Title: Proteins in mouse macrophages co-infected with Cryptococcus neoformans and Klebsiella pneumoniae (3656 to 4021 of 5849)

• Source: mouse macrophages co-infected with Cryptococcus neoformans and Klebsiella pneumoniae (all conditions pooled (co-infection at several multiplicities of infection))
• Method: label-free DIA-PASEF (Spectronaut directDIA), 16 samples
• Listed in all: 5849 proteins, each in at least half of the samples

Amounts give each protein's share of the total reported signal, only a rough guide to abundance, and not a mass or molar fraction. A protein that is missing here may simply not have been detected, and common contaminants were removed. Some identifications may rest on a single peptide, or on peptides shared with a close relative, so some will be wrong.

• Rbbp5	17 ppm
• Fn3krp	17 ppm
• Ccna2	17 ppm
• Ifitm3	17 ppm
• Scrn2	17 ppm, seen in 15 of 16
• Dph2	17 ppm
• Arhgap15	17 ppm
• Papss1	17 ppm
• Dctpp1	17 ppm
• Pcid2	17 ppm
• Pcyox1	17 ppm
• Ipo11	17 ppm
• Otud6b	17 ppm
• Uqcrh	17 ppm
• CNG00300 from Cryptococcus neoformans	17 ppm
• Sirt2	17 ppm
• Ndufaf5	17 ppm
• Dhcr7	17 ppm
• Fcsk	17 ppm, seen in 14 of 16
• Atp7a	17 ppm
• Klhl25	17 ppm, seen in 15 of 16
• Recql	17 ppm
• Gtf2h2	17 ppm
• Tprkb	17 ppm
• Rrp8	17 ppm
• Tmem168	17 ppm
• Trmt1l	17 ppm
• Hcfc2	17 ppm
• TIF1 from Cryptococcus neoformans	17 ppm
• Wtap	17 ppm
• Egr1	17 ppm
• Morc3	17 ppm
• Tom1	17 ppm
• Oxr1	17 ppm
• Ovca2	17 ppm
• Pdrg1	17 ppm
• Sigmar1	17 ppm, seen in 13 of 16
• Tomm22	17 ppm
• Ralb	17 ppm
• Abcd3	17 ppm
• CNB02610 from Cryptococcus neoformans	17 ppm
• Znf346	17 ppm
• Uri1	17 ppm
• Arfgap1	17 ppm
• Anks1a	17 ppm
• Nrp1	17 ppm
• Ap1s1	17 ppm
• Dffa	17 ppm
• Nudt2	17 ppm
• Aars2	17 ppm
• Eloa	17 ppm
• Znf326	17 ppm
• Trim33	17 ppm
• Unc93b1	17 ppm
• Utp3	17 ppm
• Rheb	17 ppm
• Ndc1	17 ppm
• Pip5k1a	17 ppm
• Paox	17 ppm
• Lgals9	17 ppm
• Trrap	17 ppm
• Gdap2	17 ppm, seen in 15 of 16
• Atp6v0a2	17 ppm, seen in 15 of 16
• Fam117b	17 ppm
• Nucb2	17 ppm
• Zfyve19	17 ppm
• Dcun1d1	17 ppm
• CNA06500 from Cryptococcus neoformans	16 ppm
• Ccdc167	16 ppm, seen in 15 of 16
• Dusp22	16 ppm
• Pogz	16 ppm
• Smarca2	16 ppm
• Ric8a	16 ppm
• CNB05770 from Cryptococcus neoformans	16 ppm, seen in 15 of 16
• Orc1	16 ppm
• Cnot8	16 ppm
• CNC02480 from Cryptococcus neoformans	16 ppm, seen in 15 of 16
• Lmf1	16 ppm
• Cnnm3	16 ppm
• DBP2 from Cryptococcus neoformans	16 ppm, seen in 13 of 16
• Pex19	16 ppm
• Serpine1	16 ppm
• Smarcc2	16 ppm
• Nars2	16 ppm
• Gtf3c2	16 ppm
• Scfd2	16 ppm
• Qrich1	16 ppm
• Fbxl15	16 ppm
• Zng1	16 ppm
• Erc1	16 ppm
• Srxn1	16 ppm
• Golph3	16 ppm
• Aak1	16 ppm
• Ndufa12	16 ppm
• Cux1	16 ppm
• Mkrn2	16 ppm, seen in 15 of 16
• Rela	16 ppm
• Pcgf2/Bmi1	16 ppm, seen in 13 of 16
• Inf2	16 ppm
• Psme3ip1	16 ppm
• Ccdc137	16 ppm
• Scyl3	16 ppm
• Zc3h18	16 ppm
• Uckl1	16 ppm
• Smarcal1	16 ppm
• Aldh3a2	16 ppm
• Sh3bgrl2	16 ppm
• Tk1	16 ppm
• Nsmce3	16 ppm
• Chchd5	16 ppm
• Acad11	16 ppm
• Sra1	16 ppm
• Soat1	16 ppm
• EGD1 from Cryptococcus neoformans	16 ppm
• Gng12	16 ppm
• Rps6ka4	16 ppm
• Phyh	16 ppm
• Rbm3	16 ppm
• Polr1f	16 ppm
• Abitram	16 ppm
• Arg2	16 ppm
• Myadm	16 ppm
• Chtf18	16 ppm
• Isca1	16 ppm
• Tab1	16 ppm
• Nit1	16 ppm
• Surf2	16 ppm
• Lpcat1	16 ppm
• Riox2	16 ppm
• CNC05360 from Cryptococcus neoformans	16 ppm
• Slc44a2	16 ppm
• Wbp2	16 ppm
• Apaf1	16 ppm
• Cdk5rap3	16 ppm
• Mlkl	16 ppm
• Foxk1	16 ppm
• Polr3e	16 ppm
• Ctu1	16 ppm
• Eny2	16 ppm
• Ccdc90b	16 ppm, seen in 15 of 16
• Ube2h	16 ppm
• Snapin	16 ppm
• Dmap1	16 ppm
• Abcc1	16 ppm
• ompC from Klebsiella pneumoniae	16 ppm
• Ppp2r2d	16 ppm
• Riox1	16 ppm
• Aagab	16 ppm
• Spats2	16 ppm
• IntS13	16 ppm
• CNN01720 from Cryptococcus neoformans	16 ppm
• Grk6	16 ppm
• Rtn3	16 ppm
• Ppm1f	16 ppm
• Prkar2b	16 ppm
• Tada1	16 ppm
• Wbp4	16 ppm
• Polr3b	16 ppm
• Psrc1	16 ppm
• Uqcc2	16 ppm
• Actr1a	16 ppm
• Ccdc51	16 ppm
• Ppif	16 ppm
• Anapc2	16 ppm
• Zyx	16 ppm
• Nfkb1	16 ppm
• Bcas3	16 ppm
• Rprd1a	16 ppm
• Ash2l	16 ppm
• Speg	16 ppm
• Klc2	16 ppm
• Pacs1	16 ppm
• CND00700 from Cryptococcus neoformans	16 ppm, seen in 14 of 16
• Nfkb2	16 ppm
• Nrf1	16 ppm
• Rps6kc1	16 ppm
• Ubxn6	16 ppm
• Ell	16 ppm
• Oxnad1	15 ppm
• Pigx	15 ppm
• Cwc27	15 ppm
• Lrrc20	15 ppm, seen in 15 of 16
• Nt5c3a	15 ppm
• Cdkn2aip	15 ppm
• Dbr1	15 ppm
• Znf512	15 ppm
• Uevld	15 ppm
• Med1	15 ppm
• MBF1 from Cryptococcus neoformans	15 ppm
• Mrps18a	15 ppm
• Lkaaear1	15 ppm
• Tkfc	15 ppm
• Yipf3	15 ppm, seen in 14 of 16
• Lemd3	15 ppm
• Polr3k	15 ppm
• CNB01290 from Cryptococcus neoformans	15 ppm
• Irf3	15 ppm
• Ppp1r13l	15 ppm
• CNB02200 from Cryptococcus neoformans	15 ppm, seen in 14 of 16
• Itm2c	15 ppm
• Ciao3	15 ppm
• Rmdn1	15 ppm
• Ipo8	15 ppm
• Ppp4r3b	15 ppm
• Nemp1	15 ppm
• Elp6	15 ppm
• CNE04440 from Cryptococcus neoformans	15 ppm, seen in 14 of 16
• Fgd4	15 ppm
• Ubfd1	15 ppm
• Ttc5	15 ppm
• Hexim1	15 ppm
• Aggf1	15 ppm
• Abcg1	15 ppm
• Hmmr	15 ppm
• CNA04050 from Cryptococcus neoformans	15 ppm
• Dido1	15 ppm
• Smcr8	15 ppm
• Abcb7	15 ppm
• Camk2g	15 ppm
• Nipsnap2	15 ppm
• Opa3	15 ppm
• Ndufaf7	15 ppm
• Gga3	15 ppm
• Mpi	15 ppm
• Pxn	15 ppm
• Dtx3l	15 ppm
• Hemk2	15 ppm
• Rbfa	15 ppm
• Mrpl32	15 ppm
• Top3a	15 ppm
• Ifi204	15 ppm
• Aebp2	15 ppm
• Ntpcr	15 ppm
• Sf3b4	15 ppm
• Nme7	15 ppm
• Il1rap	15 ppm
• Med23	15 ppm
• Zw10	15 ppm
• CNM02410 from Cryptococcus neoformans	15 ppm, seen in 15 of 16
• Minpp1	15 ppm
• Vps41	15 ppm
• Wdr45b	15 ppm
• Chek2	15 ppm
• Rcsd1	15 ppm
• Ttpal	15 ppm, seen in 14 of 16
• Nudt16	15 ppm
• Tor1aip2	15 ppm
• Smc5	15 ppm
• Sdhc	15 ppm
• rpsD from Klebsiella pneumoniae	15 ppm, seen in 11 of 16
• Actr10	15 ppm
• Mbd3	15 ppm
• Rab12	15 ppm
• Fabp7	15 ppm
• Dph1	15 ppm
• Pdlim7	15 ppm
• Ppt2	15 ppm
• Prpf18	15 ppm
• Pip5k1c	15 ppm
• CND00750 from Cryptococcus neoformans	15 ppm, seen in 12 of 16
• Araf	15 ppm
• Synj1	15 ppm
• CND03060 from Cryptococcus neoformans	15 ppm
• Impact	15 ppm
• CNE00610 from Cryptococcus neoformans	15 ppm, seen in 14 of 16
• Ssbp1	15 ppm
• Lrch4	15 ppm
• Fkbp15	15 ppm
• Hypk	15 ppm
• Angel2	15 ppm
• Mblac1	15 ppm
• Mapkapk2	15 ppm
• Exoc2	15 ppm
• Prp4k	15 ppm
• Peds1	15 ppm, seen in 15 of 16
• Ptrh2	15 ppm
• CNJ00260 from Cryptococcus neoformans	15 ppm, seen in 15 of 16
• Lipt1	15 ppm
• Fntb	15 ppm
• Crbn	15 ppm
• Rad51ap1	15 ppm
• Eif4e3	15 ppm
• Mcl1	15 ppm
• Klhl9/Klhl13	15 ppm
• CNA07260 from Cryptococcus neoformans	15 ppm, seen in 14 of 16
• Ppp2r5c	15 ppm
• Bri3bp	15 ppm
• Maged1	15 ppm, seen in 15 of 16
• Med20	15 ppm
• PAB1 from Cryptococcus neoformans	15 ppm
• Cdc42ep4	15 ppm
• Gnpnat1	15 ppm
• Fndc3a	15 ppm
• Ube2g1	15 ppm
• Nfatc2ip	15 ppm
• CNJ01680 from Cryptococcus neoformans	15 ppm, seen in 12 of 16
• Atg9a	15 ppm, seen in 14 of 16
• Mbp	15 ppm
• CND03460 from Cryptococcus neoformans	15 ppm
• Stap1	15 ppm
• Mrm3	15 ppm
• Spi1	15 ppm
• Wdr7	15 ppm
• Atf7ip	15 ppm
• Sde2	15 ppm
• CND01480 from Cryptococcus neoformans	14 ppm, seen in 14 of 16
• Pten	14 ppm
• Nsun4	14 ppm
• Morf4l2	14 ppm
• Fam83g	14 ppm, seen in 15 of 16
• Calcrl	14 ppm
• Sap30	14 ppm
• Fam120c	14 ppm
• CNA07850 from Cryptococcus neoformans	14 ppm, seen in 11 of 16
• Ddx55	14 ppm, seen in 14 of 16
• Mvb12a	14 ppm
• Mphosph10	14 ppm
• Fam114a2	14 ppm
• Csnk1a1	14 ppm
• Aga	14 ppm
• Dennd1a	14 ppm
• Erlin1	14 ppm
• Eci2	14 ppm
• Aldh7a1	14 ppm
• CNC04340 from Cryptococcus neoformans	14 ppm
• CND05400 from Cryptococcus neoformans	14 ppm
• Fig4	14 ppm
• Paxbp1	14 ppm
• Luzp1	14 ppm
• Rpap1	14 ppm
• Smg6	14 ppm
• CNF01790 from Cryptococcus neoformans	14 ppm
• Yy1	14 ppm
• Znf385a	14 ppm
• Nr2c2ap	14 ppm
• Ptpn4	14 ppm
• Rpp21	14 ppm
• Ptges2	14 ppm
• Fcf1	14 ppm
• Smarcad1	14 ppm
• Toe1	14 ppm
• Eif2ak2	14 ppm
• Sars2	14 ppm
• CNG02920 from Cryptococcus neoformans	14 ppm
• Ndufaf4	14 ppm
• Them6	14 ppm
• Nt5dc3	14 ppm
• Mbtd1	14 ppm
• Ttl	14 ppm
• Tsen2	14 ppm
• Rnf7	14 ppm
• Ndufa5	14 ppm
• D17h6s53e	14 ppm
• Timm10b	14 ppm
• Ccz1	14 ppm
• Rhoc	14 ppm
• Spc25	14 ppm
• Znhit3	14 ppm
• Trdmt1	14 ppm
• Dnajc15	14 ppm
• Metap1d	14 ppm
• Tmem106a	14 ppm
• Ino80	14 ppm
• Def6	14 ppm
• Pik3r5	14 ppm, seen in 15 of 16
• Pigt	14 ppm